Title: gpi, Glucose-6-phosphate isomerase in Xenopus tropicalis [F6ZHL4]

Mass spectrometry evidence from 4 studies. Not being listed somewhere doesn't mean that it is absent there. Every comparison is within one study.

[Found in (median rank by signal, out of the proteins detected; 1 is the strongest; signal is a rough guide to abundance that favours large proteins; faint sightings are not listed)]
  embryo	rank 22 of 1900 (1 study)
  toe tip	rank 220 of 2300 (1 study)
  stratum corneum	rank 100 of 290 (1 study)
  toe tip with claw	rank 310 of 2100 (1 study)
  back skin	rank 330 of 2100 (1 study)

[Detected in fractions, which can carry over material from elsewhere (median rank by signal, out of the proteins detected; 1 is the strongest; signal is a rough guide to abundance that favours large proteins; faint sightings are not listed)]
  skin, stratum corneum	rank 150 of 1200 (1 study)